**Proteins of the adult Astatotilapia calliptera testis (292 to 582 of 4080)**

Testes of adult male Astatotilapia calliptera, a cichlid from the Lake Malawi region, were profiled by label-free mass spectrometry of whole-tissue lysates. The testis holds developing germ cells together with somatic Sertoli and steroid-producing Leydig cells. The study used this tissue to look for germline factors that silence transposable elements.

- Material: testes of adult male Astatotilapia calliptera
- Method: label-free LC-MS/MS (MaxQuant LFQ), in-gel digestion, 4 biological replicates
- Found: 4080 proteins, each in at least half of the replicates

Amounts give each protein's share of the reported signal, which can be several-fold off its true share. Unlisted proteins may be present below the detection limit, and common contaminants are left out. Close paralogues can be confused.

cofilin-2-like (ENSACLP00000037774.1): 0.074%; lumican (lum): 0.074%; zgc:162944: 0.074%; hydroxyacylglutathione hydrolas (hagh): 0.074%; dynein axonemal heavy chain 8 (dnah5l): 0.074%; phosphoglucomutase 1 (pgm1): 0.073%; nucleolin (ncl): 0.073%; 2-oxoglutarate dehydrogenase, m (OGDH): 0.073%; cold inducible RNA binding p (cirbpb): 0.073%; pericentriolar material 1 (pcm1): 0.072%; calpain-2 catalytic subunit-like (capn2b): 0.072%; OTU deubiquitinase, ubiquitin al (otub1b): 0.072%; malate dehydrogenase, cytopl (mdh1ab): 0.072%; epoxide hydrolase 1, microsom (ephx1): 0.071%; speriolin-like protein (ENSACLP00000006229.1): 0.071%; coatomer protein complex subuni (copb1): 0.071%; ADP ribosylation factor like GTPas (arl9): 0.071%; leukotriene A4 hydrolase (lta4h): 0.071%; nucleoporin 205 (nup205): 0.07%; stathmin-like (stmn1b): 0.07%; 14-3-3 protein beta/alpha-A-like (ENSACLP00000021176.1): 0.07%; eukaryotic translation initiation factor 5A-1-lik (ENSACLP00000033511.1): 0.07%; ferredoxin 1 (FDX1): 0.07%; cell surface glycoprotein MUC1 (mcama): 0.07%; isoleucine--tRNA ligase, mitoch (iars2): 0.069%; cilia and flagella associate (cfap20): 0.069%; proteasome 26S subunit, ATPase (psmc3): 0.069%; dynactin subunit 2 (dctn2): 0.069%; macrophage migration inhibitory (mif): 0.069%; heat shock protein HSP 90-a (hsp90aa1.2): 0.068%.
ELAV like RNA binding protein (elavl2): 0.068%; peptidyl-prolyl cis-trans isome (pin1): 0.067%; ATP synthase F1 subunit alpha (atp5fa1): 0.067%; betaine--homocysteine S-methyltr (bhmt): 0.067%; proliferating cell nuclear ant (pcna): 0.067%; WD repeat domain 63 (DNAI3): 0.066%; UDP glucuronosyltransferase 1 (ugt1a1): 0.066%; insulin like growth factor 2 (igf2bp3): 0.066%; keratin, type II cytoskeletal 8 (krt8): 0.065%; inositol monophosphatase 1-lik (IMPA1): 0.065%; VAMP associated protein A (vapal): 0.065%; glutamyl-prolyl-tRNA synthetase (eprs1): 0.065%; general transcription factor (gtf3ab): 0.065%; acyl-CoA synthetase family member (acsf2): 0.065%; aspartyl aminopeptidase (dnpep): 0.065%; thiosulfate:glutathione sulfurtransferase-like (ENSACLP00000022824.1): 0.065%; aquaporin-12-like (aqp12): 0.065%; proteasome 20S subunit beta 4 (psmb4): 0.065%; serine dehydratase-like (sdsl): 0.065%; D-dopachrome decarboxylase-like (ddt): 0.064%; basal cell adhesion molecule ( (bcam): 0.064%; serine carboxypeptidase 1 (scpep1): 0.064%; ubiquitin specific peptidase 7 (usp7): 0.064%; N-acylethanolamine acid amidase (ENSACLP00000032280.1): 0.064%; uncharacterized LOC113015949 (paics): 0.064%; proteasome 26S subunit, ATPase 1 (psmc1a): 0.064%; prohibitin-2-like (phb2a): 0.063%; ENSACLP00000039038.1: 0.063%; ferritin, heavy polypeptide 1a (fth1a): 0.063%; alpha-soluble NSF attachment pr (napab): 0.063%.
ribosomal protein S18 (rps18): 0.063%; SH3 domain binding glutamate (sh3bgrl): 0.063%; plectin-like (plecb): 0.063%; fascin actin-bundling protein (fscn1a): 0.063%; lysyl-tRNA synthetase 1 (kars1): 0.063%; proteasome activator subunit 1 (psme1): 0.063%; fumarate hydratase (fh): 0.062%; annexin A6 (anxa6): 0.062%; protein disulfide isomerase fa (pdia6): 0.062%; inner membrane mitochondrial prote (immt): 0.062%; proteasome 26S subunit, non-AT (psmd7): 0.062%; sarcolemmal membrane-associate (slmapb): 0.061%; ribosomal protein S16 (rps16): 0.061%; programmed cell death 6 inte (pdcd6ip): 0.061%; dipeptidyl peptidase 3 (dpp3): 0.061%; pogo transposable element deri (pogzb): 0.061%; UDP-galactose-4-epimerase (gale): 0.061%; filamin B (FLNB): 0.06%; glutathione S-transferase the (gstt1b): 0.06%; lymphocyte cytosolic protein 1 (lcp1): 0.06%; acyl-CoA dehydrogenase long ch (acadl): 0.06%; thimet oligopeptidase-like (thop1): 0.06%; eukaryotic translation elonga (eef2b): 0.06%; glucosamine-6-phosphate deaminase 2 (ENSACLP00000008961.1): 0.06%; coatomer protein complex, sub (copg2): 0.06%; dolichyl-diphosphooligosaccha (ddost): 0.059%; heat shock protein family A (H (hspa9): 0.059%; ependymin-like (ENSACLP00000016382.1): 0.059%; acetylserotonin O-methyltransf (asmt): 0.059%; proteasome subunit beta type-7-l (psmb7): 0.058%.
heat shock protein 4b (hspa4b): 0.058%; proteasome subunit alpha type-6 (PSMA6): 0.058%; proteasome subunit beta type-6-l (psmb6): 0.058%; aldehyde dehydrogenase 5 fam (aldh5a1): 0.057%; ENSACLP00000023510.1: 0.057%; isocitrate dehydrogenase (IDH3A): 0.057%; propionyl-CoA carboxylase subu (pcca): 0.057%; endoplasmic reticulum protein (erp44): 0.056%; methylmalonyl-CoA mutase (mut): 0.056%; leukocyte elastase inhibitor-like (ENSACLP00000019372.1): 0.055%; ribosomal protein S2 (rps2): 0.055%; electron transfer flavoprotein (etfa): 0.055%; thioredoxin domain containi (txndc17): 0.055%; cytochrome c oxidase subunit (cox4i1): 0.055%; fatty acid synthase (fasn): 0.054%; fatty acid amide hydrolase (faah): 0.054%; GCN1 activator of EIF2AK4 (gcn1): 0.054%; quinoid dihydropteridine reductas (qdpra): 0.054%; asparaginyl-tRNA synthetase 1 (nars1): 0.054%; proteasome 26S subunit, ATPase (psmc5): 0.054%; hydroxyacyl-CoA dehydrogenase (hadhb): 0.053%; carnosine N-methyltransfera (carnmt1): 0.053%; retinol dehydrogen (si:ch211-107o10.3): 0.053%; ribophorin II (rpn2): 0.053%; chitobiase (ctbs): 0.052%; Parkinsonism associated deglyca (park7): 0.052%; protein arginine methyltransfe (prmt1): 0.052%; tripeptidyl peptidase 1 (tpp1): 0.052%; SRP receptor subunit beta (srprb): 0.052%; glycine--tRNA ligase (gars1): 0.051%.
brain aromatase-like (CYP19A1): 0.051%; aspartyl-tRNA synthetase 1 (dars1): 0.051%; erythrocyte band 7 integral mem (stom): 0.051%; chromosome 10 C11orf54 hom (C11orf54): 0.05%; ubiquitin-conjugating enzyme E2 L3-like (ENSACLP00000034793.1): 0.05%; protein NDRG1-like (ndrg1a): 0.05%; ribosomal protein S3A (rps3a): 0.05%; echinoderm microtubule-associate (eml2): 0.05%; abhydrolase domain containing (abhd14b): 0.05%; cytoskeleton associated protein 4 (ENSACLP00000032338.1): 0.05%; coatomer subunit beta (copb2): 0.049%; ribosomal protein lateral stal (rplp0): 0.049%; serpin family C member 1 (serpinc1): 0.049%; ribosomal protein S9 (rps9): 0.049%; CAD protein-like (cad): 0.049%; vinculin a (vcla): 0.049%; annexin A4 (anxa4): 0.049%; copine-1-like (cpne1): 0.049%; acyl-CoA dehydrogenase very l (acadvl): 0.049%; spermine synthase (sms): 0.049%; ribosomal protein S4 X-linked (rps4x): 0.049%; 14-3-3 protein epsilon (YWHAE): 0.049%; ribosomal protein L4 (rpl4): 0.048%; sodium/potassium-transporti (atp1b1a): 0.048%; NAD(P) transhydrogenase, mitocho (nnt): 0.048%; serine/threonine kinase recep (strap): 0.048%; glutathione-disulfide reductase (gsr): 0.048%; isocitrate dehydrogenase (idh2): 0.047%; aminopeptidase N-li (si:ch211-106j24.1): 0.047%; ribose 5-phosphate isomerase A (rpia): 0.046%.
ilvB acetolactate synthase lik (ilvbl): 0.046%; carbonic anhydrase-like (cahz): 0.046%; ornithine carbamoyltransferase (otc): 0.046%; electron transfer flavoprotein de (etfdh): 0.046%; histidine triad nucleotide bi (HINT1): 0.046%; cystatin-B-like (ENSACLP00000039881.1): 0.046%; cathepsin D-like (ENSACLP00000016940.1): 0.046%; aconitase 1 (aco1): 0.046%; myotrophin (mtpn): 0.045%; isovaleryl-CoA dehydrogenase (ivd): 0.045%; actin related protein 2 (ACTR2): 0.045%; transmembrane p24 trafficking p (tmed10): 0.045%; fucolectin-4-like (si:ch211-215k15.4): 0.045%; glycerophosphodiester phospho (gdpd1): 0.045%; LSM4 homolog, U6 small nuclear (lsm4): 0.044%; endoplasmic reticulum aminope (erap1b): 0.044%; heterogeneous nuclear ribonucleoprotein A1-like (ENSACLP00000010159.1): 0.044%; IQ motif containing GTPase activ (iqgap1): 0.044%; proteasome activator subunit 2 (psme2): 0.044%; G3BP stress granule assembly f (g3bp1): 0.044%; ribosomal protein L9 (rpl9): 0.044%; perilipin-3-like (zgc:77486): 0.044%; dihydrolipoamide branched chain t (dbt): 0.044%; ribosomal protein L13 (rpl13): 0.044%; RAB2A, member RAS oncogene fa (rab2a): 0.044%; ubiquitin carboxyl-terminal es (uchl3): 0.044%; ribosomal protein L10a (rpl10a): 0.044%; heterogeneous nuclear ribonucle (HNRNPA0): 0.044%; radial spoke head protein 6 hom (rsph4a): 0.043%; AP-1 complex subunit beta-1 (ap2b1): 0.043%.
complement C3-like (ENSACLP00000032864.1): 0.043%; RAB10, member RAS oncogene fa (rab10): 0.043%; ribosomal protein S13 (rps13): 0.043%; spermidine synthase (srm): 0.043%; ENSACLP00000037167.1: 0.043%; kinectin 1 (ktn1): 0.042%; sorbitol dehydrogenase (sord): 0.042%; cell division control protein 42 homolog (ENSACLP00000036531.1): 0.042%; armadillo repeat containing 4 (armc4): 0.042%; caveolin 1 (cav1): 0.042%; hexosaminidase subunit alpha (hexa): 0.042%; phospholipase D3-like (pld7): 0.042%; ENSACLP00000036755.1: 0.042%; galactosylceramidase b (galcb): 0.042%; valyl-tRNA synthetase 1 (vars1): 0.042%; ENSACLP00000000623.1: 0.042%; ribonucleoside-diphosphate reductase subunit M2 (ENSACLP00000021066.1): 0.042%; HD domain containing 3 (hddc3): 0.042%; myeloid leukemia factor 1 (mlf1): 0.042%; actin-related protein 2/3 com (arpc1b): 0.042%; peptidylprolyl isomerase A (ENSACLP00000029768.1): 0.041%; cytochrome b5-like (cyb5b): 0.041%; hydroxysteroid 17-beta dehyd (hsd17b10): 0.041%; mesencephalic astrocyte derived ne (manf): 0.041%; septin 10 (sept10): 0.041%; syntaxin-binding protein 2-li (stxbp2): 0.041%; proteasome 26S subunit, non-A (psmd14): 0.041%; alpha-2-macroglobulin receptor-a (lrpap1): 0.041%; phospholipase B domain contain (PLBD2): 0.04%; annexin A4-like (ENSACLP00000009217.1): 0.04%.
cathepsin K-like (ctsk): 0.04%; USO1 vesicle transport factor (uso1): 0.04%; carbonic anhydrase XII (ca12): 0.04%; small RNA binding exonuclease p (ssb): 0.04%; succinate-CoA ligase alpha su (suclg1): 0.04%; prolargin-like (prelp): 0.04%; methylenetetrahydrofolate d (mthfd1b): 0.04%; aldehyde dehydrogenase 16 fa (aldh16a1): 0.04%; electron transfer flavoprotein (etfb): 0.039%; flotillin-2 (flot2b): 0.039%; caveolae-associated protein (cavin1b): 0.039%; NADH-ubiquinone oxidoreducta (NDUFS1): 0.039%; annexin A11-like (anxa11a): 0.039%; leucyl-tRNA synthetase 1 (lars1b): 0.039%; ribosomal protein L18 (rpl18): 0.039%; LSM2 homolog, U6 small nuclear (smx5): 0.039%; adaptor related protein complex (ap2a1): 0.039%; minichromosome maintenance com (mcm3): 0.039%; phosphoserine aminotransferase (psat1): 0.039%; secretion associated Ras rela (sar1b): 0.039%; arginyl-tRNA synthetase 1 (rars1): 0.039%; transgelin-like (tagln2): 0.039%; septin-2 (sept2): 0.038%; phosphoribosylformylglycinamidin (pfas): 0.038%; steroid 17-alpha-hydroxylase/ (cyp17a2): 0.038%; ADP ribosylation factor like G (arl6ip1): 0.038%; branched chain keto acid dehydr (bckdha): 0.038%; serine hydroxymethyltransferase (shmt1): 0.038%; CSE1 chromosome segregation 1-l (cse1l): 0.038%; thioredoxin related transmembra (tmx1): 0.038%.
palmitoyl-protein thioesterase 1 (ppt1): 0.038%; gelsolin-like (scinlb): 0.038%; 3-hydroxyisobutyryl-CoA hydrol (hibch): 0.038%; synaptonemal complex protein 3 (sycp3): 0.038%; tumor protein, translationally- (tpt1): 0.038%; cathepsin La (si:dkey-26g8.5): 0.037%; glucosylceramidase beta (gba): 0.037%; ubiquitin-like modifier activating (uba2): 0.037%; carbonic anhydrase VIII (ca8): 0.037%; cytochrome b5 type A (microsoma (cyb5a): 0.037%; lectin, mannose binding 1 (lman1): 0.037%; isoleucyl-tRNA synthetase 1 (iars1): 0.037%; tudor domain containing 9 (tdrd9): 0.037%; 3-hydroxyisobutyrate dehydro (hibadhb): 0.037%; septin-8-A (sept8a): 0.037%; hyaluronan binding protein 2 (ENSACLP00000032839.1): 0.037%; zinc metallopeptidase STE2 (zmpste24): 0.037%; peroxiredoxin 3 (prdx3): 0.037%; elongation factor 1-alpha 1- (eef1a1a): 0.037%; testin LIM domain protein (tes): 0.037%; minichromosome maintenance compl (mcm2): 0.037%; NSFL1 cofactor (nsfl1c): 0.037%; ornithine aminotransferase (oat): 0.037%; phenazine biosynthesis-like dom (PBLD): 0.037%; inosine-5-monophosphate dehy (IMPDH1): 0.037%; glutaredoxin (glrx): 0.037%; methylcrotonoyl-CoA carboxylas (mccc2): 0.036%; spectrin beta chain, non-ery (sptbn2): 0.036%; radial spoke head component 9 (rsph9): 0.036%; L-lactate dehydrogenase A chain (ldha): 0.036%.
histone H2A.V (h2az2a): 0.036%; creatine kinase B (CKB): 0.036%; cytochrome b-c1 complex subuni (uqcrc1): 0.036%; lysine demethylase 1A (kdm1a): 0.036%; transcobalamin-2-like (tcn2): 0.036%; dipeptidyl peptidase 9-like (dpp9): 0.036%; ATP synthase F1 subunit delta (atp5f1d): 0.036%; golgi glycoprotein 1a (glg1a): 0.036%; protein phosphatase 1 regula (ppp1r7): 0.036%; staphylococcal nuclease and tu (snd1): 0.036%; adaptor related protein comp (ap2m1a): 0.036%; hydroxy-delta-5-steroid dehydro (hsd3b7): 0.036%; ribosomal protein L11 (rpl11): 0.036%; protein NipSnap homolog 3A-li (nipsnap3a): 0.035%; lipocalin-like (ENSACLP00000027380.1): 0.035%; cathepsin B-like (ctsba): 0.035%; archain 1 (arcn1b): 0.035%; Ran GTPase activating protei (rangap1a): 0.035%; ubiquitin conjugating enzyme E (ube2ia): 0.035%; eukaryotic translation initiat (eif3s10): 0.035%; four and a half LIM domains 1 (fhl1a): 0.035%.